## Danio rerio cdk2, cyclin-dependent kinase [Q7ZWB1]

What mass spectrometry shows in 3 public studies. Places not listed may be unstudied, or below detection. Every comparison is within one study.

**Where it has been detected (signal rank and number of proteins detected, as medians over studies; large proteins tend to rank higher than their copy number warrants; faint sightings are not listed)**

- PAC2 cells: no. 1000 of 6400 (1 study)
- testis: no. 660 of 1100 (1 study)
- sperm: no. 2500 of 4700 (1 study)

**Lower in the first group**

- zebrafish PAC2 embryonic cell line cultured cells | day 14 (stationary phase) vs day 8 (exponential phase) | 1.9-fold (n=4)
- zebrafish PAC2 embryonic cell line cultured cells | day 28 (late stationary phase) vs day 4 (early exponential phase) | 4.3-fold (n=3)
- zebrafish PAC2 embryonic cell line cultured cells | day 18 (early stationary phase) vs day 7 (mid-exponential phase) | 3.2-fold (n=3)